LAMP1 (Lysosome-associated membrane glycoprotein 1), Homo sapiens (entries 1 to 271 of 1355)

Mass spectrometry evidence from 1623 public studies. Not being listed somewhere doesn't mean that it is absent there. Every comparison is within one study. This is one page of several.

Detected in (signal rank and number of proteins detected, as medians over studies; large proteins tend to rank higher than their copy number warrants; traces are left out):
• cardiac endothelial cells  no. 40 of 8400 (1 study)
• blood outgrowth endothelial cells  no. 52 of 8300 (1 study)
• kidney endothelial cells  no. 55 of 8500 (1 study)
• liver endothelial cells  no. 59 of 8400 (1 study)
• lung endothelial cells  no. 61 of 8500 (1 study)
• brain endothelial cells  no. 71 of 8500 (1 study)
• cultured adipocytes  no. 67 of 6000 (1 study)
• endothelial colony forming cells  no. 100 of 8300 (1 study)
• 3D bone model  no. 64 of 3300 (1 study)
• limbal epithelial stem cells  no. 78 of 4100 (1 study)
• patient-derived tumoroids  no. 120 of 6600 (1 study)
• sweat  no. 44 of 920 (2 studies, 41 to 48)
• differentiated neurons  no. 99 of 3200 (1 study)
• hepatocyte-like cells  no. 100 of 3300 (1 study)
• hepatic stellate cells  no. 140 of 6400 (1 study)
• testicular peritubular cells  no. 96 of 2600 (2 studies, 44 to 150)
• hTERT-BJ-5ta fibroblasts  no. 96 of 2300 (1 study)
• adipose tissue mast cells  no. 110 of 3000 (1 study)
• bone marrow stromal cells  no. 110 of 2800 (2 studies, 76 to 150)
• skin mast cells  no. 120 of 2900 (1 study)
• CuFi-5 cells  no. 140 of 3700 (1 study)
• KM12SM cells  no. 190 of 6700 (1 study)
• cortex-derived Silk-Ovarioids  no. 56 of 580 (1 study)
• temporal artery  no. 150 of 4200 (1 study)
• MFM223 and MDA-MB-231 cells  no. 200 of 6900 (1 study)
• skeletal muscle myotubes  no. 140 of 3600 (1 study)
• KM12C cells  no. 200 of 6800 (1 study)
• iPSC-derived macrophages  no. 170 of 4500 (4 studies, 90 to 210)
• aortic endothelial cells  no. 200 of 6100 (2 studies, 59 to 350)
• mature monocyte-derived dendritic cells (Homo sapiens with human herpesvirus 2)  no. 160 of 3800 (1 study)
• carotid artery  no. 120 of 2200 (1 study)
• monocyte-derived mature dendritic cells (Homo sapiens with Human alphaherpesvirus 2)  no. 160 of 3900 (1 study)
• coronary artery endothelial cells  no. 180 of 4700 (3 studies, 98 to 300)
• microglia  no. 240 of 7200 (1 study)
• occipital artery  no. 190 of 4200 (1 study)
• PL-21 cells  no. 230 of 5700 (1 study)
• HFF-1 cells  no. 210 of 4700 (4 studies, 140 to 380)
• HGEK-16 gingival keratinocytes (Homo sapiens with Aggregatibacter actinomycetemcomitans)  no. 180 of 3300 (1 study)
• macrophages  no. 190 of 3600 (2 studies, 69 to 310)
• SW1463 cells  no. 290 of 8600 (1 study)
• HGEK-16 gingival keratinocytes (Homo sapiens with Aggregatibacter aphrophilus)  no. 180 of 3300 (1 study)
• dermal fibroblasts  no. 240 of 5300 (10 studies, middle half 130 to 410)
• LX-2 cells  no. 290 of 7300 (2 studies, 90 to 480)
• monocyte-derived macrophages  no. 210 of 3900 (10 studies, middle half 84 to 430)
• induced hepatocytes  no. 260 of 5900 (1 study)
• vertebra bone marrow  no. 250 of 5400 (1 study)
• endometrial stromal cells  no. 120 of 1300 (1 study)
• CD8+ T cell clones  no. 180 of 2800 (1 study)
• JHOC-5 cells  no. 290 of 6900 (2 studies, 260 to 320)
• pheochromocytoma cells  no. 220 of 3600 (1 study)
• monocyte-derived mature dendritic cells (Homo sapiens with Human alphaherpesvirus 1)  no. 230 of 3900 (1 study)
• RCC4 cells  no. 290 of 6300 (1 study)
• CD8+ CAR-T cells  no. 300 of 6400 (1 study)
• NCI-H292 cells  no. 170 of 2000 (1 study)
• CD4+ CAR-T cells  no. 270 of 5100 (1 study)
• intracellular in epithelial cells (Pseudomonas aeruginosa with Homo sapiens)  no. 240 of 4200 (1 study)
• HFF-1 cells (Homo sapiens with Monkeypox virus)  no. 210 of 3000 (1 study)
• MNT-1 cells  no. 290 of 5800 (2 studies, 100 to 470)
• feces (microbial community with Homo sapiens)  no. 150 of 1600 (1 study)
• brown adipocytes  no. 210 of 3100 (1 study)
• aortic valve  no. 240 of 3800 (1 study)
• IMR-90 cells  no. 340 of 7500 (1 study)
• cardiac microtissue  no. 230 of 3300 (1 study)
• SaOS-2 cells  no. 300 of 5400 (2 studies, 170 to 420)
• thoracic aorta  no. 340 of 6800 (1 study)
• circulating osteoprogenitor cells  no. 220 of 2900 (1 study)
• CHP-212 cells  no. 180 of 1900 (1 study)
• bone marrow  no. 260 of 3800 (2 studies, 240 to 270)
• ReN-derived astrocytes  no. 200 of 2300 (1 study)
• fibroblasts  no. 310 of 5700 (6 studies, 120 to 3400)
• iPSC-derived astrocytes  no. 340 of 6800 (4 studies, 96 to 790)
• VL-17A cells  no. 320 of 6100 (1 study)
• HGEK-16 gingival keratinocytes (Homo sapiens with Aggregatibacter aphrophilus with Aggregatibacter actinomycetemcomitans)  no. 240 of 3300 (1 study)
• monocyte-derived mature dendritic cells  no. 260 of 3900 (1 study)
• AGS cells  no. 310 of 5300 (3 studies, 290 to 310)
• CaOV3 cells  no. 300 of 5000 (1 study)
• tumor-associated macrophages  no. 290 of 4700 (2 studies, 220 to 360)
• gingival epithelial cells  no. 140 of 1100 (1 study)
• medulla-derived Silk-Ovarioids  no. 100 of 580 (1 study)
• bone marrow stromal stem cells  no. 260 of 3700 (1 study)
• metastatic pancreatic ductal adenocarcinoma tumor  no. 370 of 7000 (1 study)
• foreskin fibroblasts  no. 240 of 3000 (3 studies, 120 to 1400)
• NCI-H660 cells  no. 430 of 9500 (1 study)
• epidermal keratinocytes  no. 250 of 2900 (3 studies, 180 to 480)
• olfactory mucosa  no. 260 of 3300 (1 study)
• alveolar type 2 epithelial cells  no. 230 of 2600 (1 study)
• coronary artery smooth muscle cells  no. 280 of 3600 (2 studies, 91 to 460)
• articular cartilage  no. 290 of 3800 (2 studies, 220 to 360)
• HGEK-16 gingival keratinocytes  no. 260 of 3100 (1 study)
• iPSC-derived microglia  no. 320 of 4800 (4 studies, 34 to 660)
• iPSC-derived midbrain progenitor cells  no. 390 of 6700 (1 study)
• brain microvascular endothelial cells  no. 330 of 4900 (5 studies, 300 to 500)
• HFF-1 cells (Homo sapiens with Human betaherpesvirus 5)  no. 340 of 5100 (1 study)
• astrocytes (Homo sapiens with Human immunodeficiency virus 1 with Severe acute respiratory syndrome coronavirus 2)  no. 360 of 5600 (1 study)
• iPSC-derived endothelial cells  no. 400 of 6700 (1 study)
• vertebra  no. 370 of 5700 (1 study)
• AML blasts  no. 370 of 5800 (2 studies, 150 to 590)
• KGN cells  no. 310 of 4100 (3 studies, 220 to 400)
• pelvis  no. 360 of 5400 (1 study)
• bone marrow mesenchymal stromal cells  no. 340 of 4800 (2 studies, 130 to 560)
• lung adenocarcinoma cells  no. 370 of 5600 (3 studies, 230 to 1600)
• OCI cells  no. 270 of 2900 (1 study)
• bone marrow mesenchymal progenitor cells  no. 300 of 3500 (1 study)
• placenta barrier model  no. 430 of 7000 (1 study)
• skin fibroblasts  no. 330 of 4100 (9 studies, middle half 110 to 390)
• trophectoderm-like cells  no. 480 of 8600 (1 study)
• pluripotent stem cells  no. 390 of 5600 (1 study)
• liver sinusoidal endothelial cells  no. 430 of 6800 (1 study)
• BLM cells  no. 460 of 7700 (1 study)
• ML-2 cells  no. 400 of 5800 (1 study)
• astrocytes (Homo sapiens with Severe acute respiratory syndrome coronavirus 2)  no. 390 of 5600 (1 study)
• MM6 cells  no. 410 of 5900 (1 study)
• melanoma  no. 460 of 7300 (3 studies, 370 to 1800)
• skin-derived mast cells  no. 340 of 4100 (1 study)
• cardiac fibroblasts  no. 310 of 3200 (2 studies, 170 to 440)
• urine  no. 200 of 1300 (10 studies, middle half 140 to 240)
• 1411H cells  no. 250 of 2100 (1 study)
• OVSAHO cells  no. 380 of 5000 (1 study)
• adipose-derived stem cells  no. 300 of 3100 (1 study)
• white blood cells  no. 250 of 2100 (2 studies, 210 to 300)
• C3A cells  no. 320 of 3400 (1 study)
• articular chondrocytes  no. 350 of 4000 (2 studies, 120 to 580)
• podocytes  no. 290 of 2700 (2 studies, 190 to 390)
• skull  no. 370 of 4200 (2 studies, 350 to 390)
• liver metastasis  no. 480 of 7000 (1 study)
• SK-MEL-147 cells  no. 520 of 8000 (1 study)
• Flp-In T-REx 293 cells  no. 530 of 8300 (1 study)
• stratum corneum  no. 350 of 3500 (1 study)
• SW620 cells  no. 480 of 6500 (5 studies, 150 to 1500)
• prostate cancer organoids  no. 500 of 7100 (1 study)
• olfactory neuroepithelial cells  no. 320 of 2900 (1 study)
• peripheral blood AML blasts  no. 450 of 5500 (1 study)
• Mono-Mac-6 cells  no. 460 of 6000 (1 study)
• SK-MEL-239 cells  no. 410 of 4700 (1 study)
• neuroepithelial stem cells  no. 340 of 3200 (1 study)
• MDA-MB-435 cells  no. 270 of 2000 (1 study)
• PEO1 cells  no. 490 of 6300 (1 study)
• iPSC-derived astrocytes (Homo sapiens with JC polyomavirus)  no. 540 of 7600 (1 study)
• umbilical vein endothelial cells  no. 400 of 4100 (6 studies, 130 to 1100)
• H4 cells  no. 450 of 5100 (1 study)
• N/TERT-1 keratinocytes  no. 530 of 6900 (1 study)
• gastric tumor tissue  no. 240 of 1500 (1 study)
• lung microvascular endothelial cells  no. 440 of 4600 (1 study)
• skin dermal-epidermal junction  no. 200 of 920 (1 study)
• SK-MEL-2 cells  no. 530 of 6600 (1 study)
• hCMEC/D3 cells  no. 480 of 5500 (2 studies, 410 to 550)
• EA.hy926 cells  no. 580 of 7900 (2 studies, 520 to 640)
• U937 cells  no. 480 of 5400 (6 studies, 340 to 2600)
• LPS141 cells  no. 530 of 6600 (1 study)
• head and neck squamous cell carcinoma tumor  no. 630 of 9200 (1 study)
• cytotrophoblast progenitor cells  no. 360 of 2900 (1 study)
• astrocytes  no. 420 of 4000 (3 studies, 130 to 540)
• mature monocyte-derived dendritic cells (Homo sapiens with human herpesvirus 1)  no. 410 of 3800 (1 study)
• AC16 cells  no. 540 of 6500 (2 studies, 370 to 710)
• HEL cells  no. 500 of 5500 (1 study)
• EBC-1 cells  no. 480 of 5000 (2 studies, 390 to 570)
• hematopoietic stem cells  no. 400 of 3500 (1 study)
• iPSC-derived skeletal muscle cells  no. 230 of 1200 (1 study)
• synovial fibroblasts  no. 440 of 4100 (2 studies, 230 to 650)
• TT cells  no. 620 of 8100 (1 study)
• WM239A cells  no. 580 of 7200 (1 study)
• pancreatic duct-like organoids  no. 500 of 5200 (2 studies, 180 to 820)
• thyroid gland  no. 440 of 4000 (3 studies, 210 to 760)
• myotubes  no. 350 of 2500 (3 studies, 130 to 860)
• valve interstitial cells  no. 610 of 7600 (1 study)
• MOLM-13 cells  no. 530 of 5800 (3 studies, 450 to 910)
• HCC1937 cells  no. 450 of 4100 (1 study)
• MV4-11 cells  no. 580 of 6700 (5 studies, 410 to 920)
• lung alveoli  no. 290 of 1700 (1 study)
• patient-derived glioblastoma cells  no. 450 of 4100 (1 study)
• OMM2.5 cells  no. 410 of 3400 (1 study)
• jejunal enteroids  no. 580 of 6700 (1 study)
• skin epidermis  no. 110 of 240 (1 study)
• colon goblet cells  no. 580 of 6800 (1 study)
• gastric cancer cell lines  no. 620 of 7500 (1 study)
• MM.1S cells  no. 540 of 5600 (8 studies, middle half 450 to 930)
• aortic smooth muscle cells  no. 520 of 5300 (1 study)
• intrahepatic cholangiocarcinoma cell lines  no. 370 of 2700 (1 study)
• neural stem cells  no. 660 of 8400 (2 studies, 520 to 800)
• Capan-2 cells  no. 360 of 2400 (3 studies, 350 to 450)
• HPNE cells  no. 510 of 4900 (1 study)
• SCC-25 cells  no. 410 of 3300 (1 study)
• H441 cells  no. 630 of 7600 (3 studies, 530 to 1600)
• sputum  no. 310 of 1800 (3 studies, 220 to 550)
• NCI-H23 cells  no. 540 of 5400 (2 studies, 450 to 630)
• induced neurons  no. 560 of 5900 (5 studies, 320 to 2300)
• HUVEC  no. 570 of 6000 (7 studies, 57 to 760)
• neutrophils  no. 400 of 2900 (5 studies, 270 to 1300)
• IGROV1 cells  no. 540 of 5200 (1 study)
• HCT-15 cells  no. 570 of 5900 (2 studies, 540 to 610)
• pancreatic islets  no. 510 of 4700 (3 studies, 280 to 1400)
• MDA-MB-415 cells  no. 480 of 4000 (1 study)
• myoblasts (Homo sapiens with Zika virus)  no. 430 of 3300 (1 study)
• Merkel cell carcinoma xenograft tumor (Homo sapiens with Mus musculus)  no. 790 of 11000 (1 study)
• colorectal adenoma  no. 560 of 5200 (2 studies, 270 to 840)
• cholangiocytes  no. 670 of 7500 (1 study)
• MDA-MB-436 cells  no. 310 of 1600 (1 study)
• vertebral bone marrow  no. 220 of 760 (1 study)
• rectal cancer  no. 500 of 4000 (1 study)
• PLB-985 cells  no. 600 of 5900 (1 study)
• BEAS-2B cells  no. 390 of 2500 (3 studies, 350 to 530)
• leukemic stem/progenitor cells  no. 700 of 7800 (1 study)
• mature monocyte-derived dendritic cells  no. 490 of 3800 (1 study)
• sperm  no. 460 of 3300 (8 studies, middle half 360 to 810)
• iPSC-derived neural stem cells  no. 310 of 1500 (1 study)
• proximal tubular epithelial cells  no. 640 of 6400 (1 study)
• pelvis bone marrow  no. 590 of 5500 (1 study)
• carotid atherosclerotic plaque  no. 440 of 3000 (2 studies, 370 to 510)
• infrarenal aorta  no. 390 of 2300 (1 study)
• hair shaft  no. 170 of 440 (2 studies, 150 to 190)
• mural thrombus  no. 340 of 1700 (1 study)
• menstrual blood-derived mesenchymal stem cells  no. 290 of 1300 (1 study)
• hESC-derived organoids  no. 690 of 7200 (1 study)
• stem cell-derived cerebral organoids  no. 610 of 5600 (1 study)
• H1944 cells  no. 420 of 2700 (1 study)
• bronchial epithelial cells (Homo sapiens with Severe acute respiratory syndrome-related coronavirus)  no. 610 of 5400 (1 study)
• glioblastoma cells  no. 500 of 3600 (7 studies, 310 to 2300)
• melanoma tumor  no. 430 of 2700 (1 study)
• SK-HEP-1 cells  no. 500 of 3600 (1 study)
• OMM2.3 cells  no. 480 of 3300 (1 study)
• transplanted colon organoids  no. 570 of 4700 (1 study)
• SCC13 cells  no. 550 of 4400 (1 study)
• T24 cells  no. 550 of 4400 (4 studies, 28 to 1600)
• pancreatic stellate cells  no. 440 of 2800 (2 studies, 250 to 630)
• pancreas  no. 430 of 2600 (7 studies, 120 to 2100)
• iPSC-derived neural stem cells (Homo sapiens with Dengue virus)  no. 330 of 1500 (1 study)
• iPSC-derived cardiac cells  no. 700 of 6800 (1 study)
• SIG-M5 cells  no. 640 of 5800 (1 study)
• glomeruli  no. 290 of 1200 (4 studies, 150 to 600)
• colon organoids  no. 490 of 3300 (3 studies, 460 to 1700)
• OVCAR-3 cells  no. 790 of 8700 (2 studies, 520 to 1100)
• skull bone marrow  no. 560 of 4300 (1 study)
• iPSC-derived cardiomyocyte differentiation culture  no. 560 of 4400 (1 study)
• pericytes  no. 690 of 6500 (1 study)
• OVCAR-8 cells  no. 550 of 4100 (2 studies, 500 to 600)
• epidermis  no. 390 of 2100 (4 studies, 240 to 1000)
• pericytes (Homo sapiens with Human immunodeficiency virus 1 with Severe acute respiratory syndrome coronavirus 2)  no. 700 of 6500 (1 study)
• pericytes (Homo sapiens with Severe acute respiratory syndrome coronavirus 2)  no. 700 of 6500 (1 study)
• blood neutrophils  no. 510 of 3500 (10 studies, middle half 310 to 630)
• ovarian tumor  no. 740 of 7300 (3 studies, 650 to 810)
• MKL-1 cells (Homo sapiens with Merkel cell polyomavirus)  no. 540 of 3900 (1 study)
• stem cell-derived islets  no. 600 of 4700 (1 study)
• Hs 766T cells  no. 430 of 2400 (2 studies, 330 to 520)
• THP-1 cells  no. 600 of 4600 (18 studies, middle half 420 to 970)
• peripheral blood leukemia cells  no. 660 of 5600 (3 studies, 490 to 950)
• dermal microvascular endothelial cells  no. 720 of 6700 (2 studies, 500 to 930)
• bronchial epithelial cells (Homo sapiens with Severe acute respiratory syndrome coronavirus 2)  no. 640 of 5400 (1 study)
• kidney tubules  no. 620 of 5000 (1 study)
• lung  no. 510 of 3200 (10 studies, middle half 400 to 900)
• iPSC-derived neural stem cells (Homo sapiens with Zika virus)  no. 350 of 1500 (1 study)
• A2780 cells  no. 700 of 6100 (4 studies, 420 to 1300)
• placenta  no. 410 of 2100 (2 studies, 380 to 430)
• colorectal cancer organoids  no. 710 of 6200 (3 studies, 550 to 1100)
• OV231 cells  no. 760 of 7200 (1 study)
• nasal epithelium ALI culture (Homo sapiens with Severe acute respiratory syndrome coronavirus 2)  no. 590 of 4300 (1 study)
• hepatic progenitor cells  no. 520 of 3400 (1 study)
• 92-1 cells  no. 490 of 2900 (1 study)
• keratinocytes  no. 590 of 4100 (6 studies, 230 to 1300)
• oral squamous cell carcinoma  no. 620 of 4600 (1 study)
• A431 cells  no. 720 of 6200 (4 studies, 540 to 1200)
• SNU-387 cells  no. 730 of 6300 (2 studies, 630 to 830)
• intermediate monocytes  no. 590 of 4100 (1 study)
• BT-549 cells  no. 710 of 5900 (4 studies, 68 to 2500)
• nasal epithelium ALI culture  no. 610 of 4300 (1 study)
• kidney organoids  no. 580 of 3800 (2 studies, 550 to 600)
• imBMEP-A cells  no. 550 of 3500 (1 study)
• osteoblasts  no. 780 of 7100 (1 study)
• mature scar  no. 350 of 1400 (1 study)
• KURAMOCHI cells  no. 670 of 5100 (1 study)
• LGG275 astrocytoma cells  no. 680 of 5300 (1 study)
• ES-2 cells  no. 660 of 4800 (1 study)